**Tc2n – Tandem C2 domains nuclear protein, Mus musculus**

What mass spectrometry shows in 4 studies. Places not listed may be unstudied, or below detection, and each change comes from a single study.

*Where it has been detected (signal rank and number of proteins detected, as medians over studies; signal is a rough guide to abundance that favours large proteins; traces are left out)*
* intestinal crypts; rank 2800 of 4100 (1 study)
* stomach; rank 4200 of 7100 (1 study)
* pancreas; rank 5400 of 7900 (1 study)

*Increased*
* wild-type C. rodentium-attached cells (6 dpi) vs uninfected [EpCAM+ colonic epithelial cells sorted from distal colon of C57BL/6 mice]: 1.7× (n=3)
* CRM12 C. rodentium-attached cells (6 dpi) vs uninfected [EpCAM+ colonic epithelial cells sorted from distal colon of C57BL/6 mice]: 1.7× (n=3)